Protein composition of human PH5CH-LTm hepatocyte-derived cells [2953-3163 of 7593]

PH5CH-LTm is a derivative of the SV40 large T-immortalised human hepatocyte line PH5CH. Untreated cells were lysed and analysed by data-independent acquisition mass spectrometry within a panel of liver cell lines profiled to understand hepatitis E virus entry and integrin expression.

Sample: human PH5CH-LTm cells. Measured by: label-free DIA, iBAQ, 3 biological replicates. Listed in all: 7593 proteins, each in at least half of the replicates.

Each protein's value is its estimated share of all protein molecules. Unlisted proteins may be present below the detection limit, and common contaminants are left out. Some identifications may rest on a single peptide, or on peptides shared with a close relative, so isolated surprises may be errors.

| Gene name | Name | Amount (ppm) | Found in |
| --- | --- | --- | --- |
| PDCL | Phosducin-like protein | 14 | 3/3 |
| BLOC1S1 | Biogenesis of lysosome-related organelles complex 1 subunit 1 | 14 | 3/3 |
| PAXX | Protein PAXX | 14 | 3/3 |
| SMARCC1 | SWI/SNF complex subunit SMARCC1 | 14 | 3/3 |
| RBM27 | RNA-binding protein 27 | 14 | 3/3 |
| TACC1 | Transforming acidic coiled-coil-containing protein 1 | 14 | 3/3 |
| L3HYPDH | Trans-3-hydroxy-L-proline dehydratase | 14 | 3/3 |
| ARMCX3 | Armadillo repeat-containing X-linked protein 3 | 14 | 3/3 |
| TMEM30A | Cell cycle control protein 50A | 14 | 3/3 |
| EMC3 | ER membrane protein complex subunit 3 | 14 | 3/3 |
| EXOC3 | Exocyst complex component 3 | 14 | 3/3 |
| MGST1 | Microsomal glutathione S-transferase 1 | 14 | 2/3 |
| CPD | Carboxypeptidase D | 14 | 3/3 |
| CBS | Cystathionine beta-synthase | 14 | 3/3 |
| CIAO1 | Probable cytosolic iron-sulfur protein assembly protein CIAO1 | 14 | 3/3 |
| RABL6 | Rab-like protein 6 | 14 | 3/3 |
| PHF6 | PHD finger protein 6 | 14 | 3/3 |
| ARL6IP1 | ADP-ribosylation factor-like protein 6-interacting protein 1 | 14 | 3/3 |
| RIN1 | Ras and Rab interactor 1 | 14 | 3/3 |
| FLOT2 | Flotillin-2 | 14 | 3/3 |
| SH3BP1 | SH3 domain-binding protein 1 | 14 | 3/3 |
| CLK1 | Dual specificity protein kinase CLK1 | 14 | 3/3 |
| NADK2 | NAD kinase 2, mitochondrial | 14 | 3/3 |
| NMI | N-myc-interactor | 14 | 3/3 |
| SMG9 | Nonsense-mediated mRNA decay factor SMG9 | 14 | 3/3 |
| MRPL40 | Large ribosomal subunit protein mL40 | 14 | 3/3 |
| RPP25L | Ribonuclease P protein subunit p25-like protein | 14 | 3/3 |
| IL18 | Interleukin-18 | 14 | 3/3 |
| MTX2 | Metaxin-2 | 14 | 3/3 |
| PROCR | Endothelial protein C receptor | 14 | 3/3 |
| CDC42EP2 | Cdc42 effector protein 2 | 14 | 3/3 |
| PTK7 | Inactive tyrosine-protein kinase 7 | 14 | 3/3 |
| RAI14 | Ankycorbin | 14 | 3/3 |
| FAM98A | Protein FAM98A | 14 | 3/3 |
| PLCG1 | 1-phosphatidylinositol 4,5-bisphosphate phosphodiesterase gamma-1 | 14 | 3/3 |
| WDR55 | WD repeat-containing protein 55 | 14 | 3/3 |
| PRKAG1 | 5'-AMP-activated protein kinase subunit gamma-1 | 14 | 3/3 |
| RBPJ | Recombining binding protein suppressor of hairless | 14 | 3/3 |
| ECSIT | Evolutionarily conserved signaling intermediate in Toll pathway, mitochondrial | 14 | 3/3 |
| BCAT1 | Branched-chain-amino-acid aminotransferase, cytosolic | 14 | 3/3 |
| PCYT2 | Ethanolamine-phosphate cytidylyltransferase | 14 | 3/3 |
| NTPCR | Cancer-related nucleoside-triphosphatase | 14 | 3/3 |
| NELFCD | Negative elongation factor C/D | 14 | 3/3 |
| TUBB4A | Tubulin beta-4A chain | 14 | 3/3 |
| FHL1 | Four and a half LIM domains protein 1 | 14 | 3/3 |
| STAM2 | Signal transducing adapter molecule 2 | 14 | 3/3 |
| SLC7A1 | High affinity cationic amino acid transporter 1 | 14 | 3/3 |
| AHCYL2 | Adenosylhomocysteinase 3 | 14 | 3/3 |
| PIP4K2C | Phosphatidylinositol 5-phosphate 4-kinase type-2 gamma | 14 | 3/3 |
| DECR2 | Peroxisomal 2,4-dienoyl-CoA reductase [(3E)-enoyl-CoA-producing] | 14 | 3/3 |
| PDXP | Chronophin | 14 | 3/3 |
| UTRN | Utrophin | 14 | 3/3 |
| SUPV3L1 | ATP-dependent RNA helicase SUPV3L1, mitochondrial | 14 | 3/3 |
| FRG1 | Protein FRG1 | 14 | 3/3 |
| NMD3 | 60S ribosomal export protein NMD3 | 14 | 3/3 |
| CDC42EP4 | Cdc42 effector protein 4 | 14 | 3/3 |
| MVB12A | Multivesicular body subunit 12A | 14 | 3/3 |
| NUP205 | Nuclear pore complex protein Nup205 | 14 | 3/3 |
| HARS2 | Histidine--tRNA ligase, mitochondrial | 14 | 3/3 |
| PRKCD | Protein kinase C delta type | 14 | 3/3 |
| MRPS5 | Small ribosomal subunit protein uS5m | 14 | 3/3 |
| EPS15 | Epidermal growth factor receptor substrate 15 | 14 | 3/3 |
| CTSL | Procathepsin L | 14 | 3/3 |
| EXOC4 | Exocyst complex component 4 | 13 | 3/3 |
| CORO1A | Coronin-1A | 13 | 3/3 |
| ZW10 | Centromere/kinetochore protein zw10 homolog | 13 | 3/3 |
| PYCARD | Apoptosis-associated speck-like protein containing a CARD | 13 | 3/3 |
| WTAP | Pre-mRNA-splicing regulator WTAP | 13 | 3/3 |
| RSRC2 | Arginine/serine-rich coiled-coil protein 2 | 13 | 3/3 |
| SYNJ2BP | Synaptojanin-2-binding protein | 13 | 3/3 |
| SURF2 | Surfeit locus protein 2 | 13 | 3/3 |
| CKAP2 | Cytoskeleton-associated protein 2 | 13 | 3/3 |
| NDUFB8 | NADH dehydrogenase [ubiquinone] 1 beta subcomplex subunit 8, mitochondrial | 13 | 3/3 |
| SRRM1 | Serine/arginine repetitive matrix protein 1 | 13 | 3/3 |
| ARL1 | ADP-ribosylation factor-like protein 1 | 13 | 3/3 |
| TFB1M | Dimethyladenosine transferase 1, mitochondrial | 13 | 3/3 |
| LOXL2 | Lysyl oxidase homolog 2 | 13 | 3/3 |
| SHPK | Sedoheptulokinase | 13 | 3/3 |
| TEX264 | Testis-expressed protein 264 | 13 | 3/3 |
| UBR4 | E3 ubiquitin-protein ligase UBR4 | 13 | 3/3 |
| NAA40 | N-alpha-acetyltransferase 40 | 13 | 3/3 |
| PPIL4 | Peptidyl-prolyl cis-trans isomerase-like 4 | 13 | 3/3 |
| DIAPH3 | Protein diaphanous homolog 3 | 13 | 3/3 |
| CUSTOS | Protein CUSTOS | 13 | 3/3 |
| USP15 | Ubiquitin carboxyl-terminal hydrolase 15 | 13 | 3/3 |
| IRF3 | Interferon regulatory factor 3 | 13 | 3/3 |
| SPPL2C | Signal peptide peptidase-like 2C | 13 | 2/3 |
| CHMP7 | Charged multivesicular body protein 7 | 13 | 3/3 |
| BICC1 | Protein bicaudal C homolog 1 | 13 | 3/3 |
| DPF2 | Zinc finger protein ubi-d4 | 13 | 3/3 |
| HDDC2 | 5'-deoxynucleotidase HDDC2 | 13 | 3/3 |
| COMMD6 | COMM domain-containing protein 6 | 13 | 3/3 |
| OSBP | Oxysterol-binding protein 1 | 13 | 3/3 |
| CPA4 | Carboxypeptidase A4 | 13 | 3/3 |
| ATP6V0A1 | V-type proton ATPase 116 kDa subunit a 1 | 13 | 3/3 |
| VPS18 | Vacuolar protein sorting-associated protein 18 homolog | 13 | 3/3 |
| PDP1 | [Pyruvate dehydrogenase [acetyl-transferring]]-phosphatase 1, mitochondrial | 13 | 3/3 |
| NAA25 | N-alpha-acetyltransferase 25, NatB auxiliary subunit | 13 | 3/3 |
| HSF1 | Heat shock factor protein 1 | 13 | 3/3 |
| LAD1 | Ladinin-1 | 13 | 3/3 |
| ERC1 | ELKS/Rab6-interacting/CAST family member 1 | 13 | 3/3 |
| COMMD3 | COMM domain-containing protein 3 | 13 | 3/3 |
| AXL | Tyrosine-protein kinase receptor UFO | 13 | 3/3 |
| EPDR1 | Mammalian ependymin-related protein 1 | 13 | 3/3 |
| PPP2R5E | Serine/threonine-protein phosphatase 2A 56 kDa regulatory subunit epsilon isoform | 13 | 3/3 |
| ERCC6L | DNA excision repair protein ERCC-6-like | 13 | 3/3 |
| ARHGEF28 | Rho guanine nucleotide exchange factor 28 | 13 | 3/3 |
| POU2F1 | POU domain, class 2, transcription factor 1 | 13 | 3/3 |
| STX6 | Syntaxin-6 | 13 | 3/3 |
| ATG5 | Autophagy protein 5 | 13 | 3/3 |
| RTN3 | Reticulon-3 | 13 | 3/3 |
| C10orf67 | Uncharacterized protein C10orf67, mitochondrial | 13 | 3/3 |
| XPO7 | Exportin-7 | 13 | 3/3 |
| PBXIP1 | Pre-B-cell leukemia transcription factor-interacting protein 1 | 13 | 3/3 |
| ZC3HC1 | Zinc finger C3HC-type protein 1 | 13 | 3/3 |
| SCO2 | Protein SCO2 homolog, mitochondrial | 13 | 3/3 |
| WDR33 | pre-mRNA 3' end processing protein WDR33 | 13 | 3/3 |
| CMSS1 | Protein CMSS1 | 13 | 3/3 |
| ARHGAP29 | Rho GTPase-activating protein 29 | 13 | 3/3 |
| DPP9 | Dipeptidyl peptidase 9 | 13 | 3/3 |
| ORC6 | Origin recognition complex subunit 6 | 13 | 3/3 |
| EDC3 | Enhancer of mRNA-decapping protein 3 | 13 | 3/3 |
| PHLDB2 | Pleckstrin homology-like domain family B member 2 | 13 | 3/3 |
| OGFOD1 | Prolyl 3-hydroxylase OGFOD1 | 13 | 3/3 |
| SARS2 | Serine--tRNA ligase, mitochondrial | 13 | 3/3 |
| SHOC2 | Leucine-rich repeat protein SHOC-2 | 13 | 3/3 |
| UTP3 | Something about silencing protein 10 | 13 | 3/3 |
| MYO1E | Unconventional myosin-Ie | 13 | 3/3 |
| KIFBP | KIF-binding protein | 13 | 3/3 |
| SPAG5 | Sperm-associated antigen 5 | 13 | 3/3 |
| CCDC166 | Coiled-coil domain-containing protein 166 | 13 | 3/3 |
| DYNLT1 | Dynein light chain Tctex-type 1 | 13 | 3/3 |
| SNRNP27 | U4/U6.U5 small nuclear ribonucleoprotein 27 kDa protein | 13 | 3/3 |
| PM20D2 | Xaa-Arg dipeptidase | 13 | 3/3 |
| POLR1A | DNA-directed RNA polymerase I subunit RPA1 | 13 | 3/3 |
| MZT2B | Mitotic-spindle organizing protein 2B | 13 | 3/3 |
| TMED4 | Transmembrane emp24 domain-containing protein 4 | 13 | 3/3 |
| NOL10 | Nucleolar protein 10 | 13 | 3/3 |
| DYNLL2 | Dynein light chain 2, cytoplasmic | 13 | 3/3 |
| MACROD1 | ADP-ribose glycohydrolase MACROD1 | 13 | 3/3 |
| RPS27A | Ubiquitin-ribosomal protein eS31 fusion protein | 13 | 3/3 |
| ABT1 | Activator of basal transcription 1 | 13 | 3/3 |
| ADAM9 | Disintegrin and metalloproteinase domain-containing protein 9 | 13 | 3/3 |
| SDC4 | Syndecan-4 | 13 | 3/3 |
| SYMPK | Symplekin | 13 | 3/3 |
| ACOT1 | Acyl-coenzyme A thioesterase 1 | 13 | 3/3 |
| PDIA5 | Protein disulfide-isomerase A5 | 13 | 3/3 |
| MMGT1 | ER membrane protein complex subunit 5 | 13 | 3/3 |
| FLYWCH2 | FLYWCH family member 2 | 13 | 3/3 |
| MRPL28 | Large ribosomal subunit protein bL28m | 13 | 3/3 |
| PCYOX1 | Prenylcysteine oxidase 1 | 13 | 3/3 |
| ACYP1 | Acylphosphatase-1 | 13 | 3/3 |
| GPALPP1 | GPALPP motifs-containing protein 1 | 13 | 3/3 |
| PDCD2L | Programmed cell death protein 2-like | 13 | 3/3 |
| GAA | Lysosomal alpha-glucosidase | 13 | 3/3 |
| ALDH6A1 | Methylmalonate-semialdehyde/malonate-semialdehyde dehydrogenase [acylating], mitochondrial | 12 | 3/3 |
| NEK9 | Serine/threonine-protein kinase Nek9 | 12 | 3/3 |
| CLPP | ATP-dependent Clp protease proteolytic subunit, mitochondrial | 12 | 3/3 |
| SHCBP1 | SHC SH2 domain-binding protein 1 | 12 | 3/3 |
| APOBEC3B | DNA dC->dU-editing enzyme APOBEC-3B | 12 | 3/3 |
| GOLT1B | Vesicle transport protein GOT1B | 12 | 3/3 |
| MBNL2 | Muscleblind-like protein 2 | 12 | 3/3 |
| FXN | Frataxin, mitochondrial | 12 | 3/3 |
| CDKN2AIP | CDKN2A-interacting protein | 12 | 3/3 |
| NUF2 | Kinetochore protein Nuf2 | 12 | 3/3 |
| TSEN34 | tRNA-splicing endonuclease subunit Sen34 | 12 | 3/3 |
| YIPF5 | Protein YIPF5 | 12 | 3/3 |
| POSTN | Periostin | 12 | 3/3 |
| TCAF1 | TRPM8 channel-associated factor 1 | 12 | 3/3 |
| INF2 | Inverted formin-2 | 12 | 3/3 |
| RCC1L | RCC1-like G exchanging factor-like protein | 12 | 3/3 |
| ATP6AP2 | Renin receptor | 12 | 3/3 |
| ARK2N | Protein ARK2N | 12 | 3/3 |
| USP8 | Ubiquitin carboxyl-terminal hydrolase 8 | 12 | 3/3 |
| FSTL1 | Follistatin-related protein 1 | 12 | 3/3 |
| MRPS35 | Small ribosomal subunit protein mS35 | 12 | 3/3 |
| HECTD1 | E3 ubiquitin-protein ligase HECTD1 | 12 | 3/3 |
| MRPL2 | Large ribosomal subunit protein uL2m | 12 | 3/3 |
| ERAP1 | Endoplasmic reticulum aminopeptidase 1 | 12 | 3/3 |
| SPRYD7 | SPRY domain-containing protein 7 | 12 | 3/3 |
| KDM1A | Lysine-specific histone demethylase 1A | 12 | 3/3 |
| ACTR10 | Actin-related protein 10 | 12 | 3/3 |
| SACM1L | Phosphatidylinositol-3-phosphatase SAC1 | 12 | 3/3 |
| TMBIM6 | Bax inhibitor 1 | 12 | 3/3 |
| TMUB1 | Transmembrane and ubiquitin-like domain-containing protein 1 | 12 | 3/3 |
| AGTRAP | Type-1 angiotensin II receptor-associated protein | 12 | 3/3 |
| TIMM8A | Mitochondrial import inner membrane translocase subunit Tim8 A | 12 | 3/3 |
| STRN3 | Striatin-3 | 12 | 3/3 |
| THUMPD3 | tRNA (guanine(6)-N(2))-methyltransferase THUMP3 | 12 | 3/3 |
| LIMS1 | LIM and senescent cell antigen-like-containing domain protein 1 | 12 | 3/3 |
| CERS2 | Ceramide synthase 2 | 12 | 3/3 |
| RNASEH2B | Ribonuclease H2 subunit B | 12 | 3/3 |
| ELP5 | Elongator complex protein 5 | 12 | 3/3 |
| FOSL1 | Fos-related antigen 1 | 12 | 3/3 |
| TERF2IP | Telomeric repeat-binding factor 2-interacting protein 1 | 12 | 3/3 |
| ALG1 | Chitobiosyldiphosphodolichol beta-mannosyltransferase | 12 | 3/3 |
| QRICH1 | Transcriptional regulator QRICH1 | 12 | 3/3 |
| UHRF1 | E3 ubiquitin-protein ligase UHRF1 | 12 | 3/3 |
| SPICE1 | Spindle and centriole-associated protein 1 | 12 | 3/3 |
| PELO | Protein pelota homolog | 12 | 3/3 |
| VPS28 | Vacuolar protein sorting-associated protein 28 homolog | 12 | 3/3 |
| NOL9 | Polynucleotide 5'-hydroxyl-kinase NOL9 | 12 | 3/3 |
| RIF1 | Telomere-associated protein RIF1 | 12 | 3/3 |
| HS1BP3 | HCLS1-binding protein 3 | 12 | 3/3 |
| ZC3H18 | Zinc finger CCCH domain-containing protein 18 | 12 | 3/3 |
| PRMT3 | Protein arginine N-methyltransferase 3 | 12 | 3/3 |
| HEATR1 | HEAT repeat-containing protein 1 | 12 | 3/3 |
| PRPSAP2 | Phosphoribosyl pyrophosphate synthase-associated protein 2 | 12 | 3/3 |
| TMED7 | Transmembrane emp24 domain-containing protein 7 | 12 | 3/3 |
| GOSR1 | Golgi SNAP receptor complex member 1 | 12 | 3/3 |
| OTULIN | Ubiquitin thioesterase otulin | 12 | 3/3 |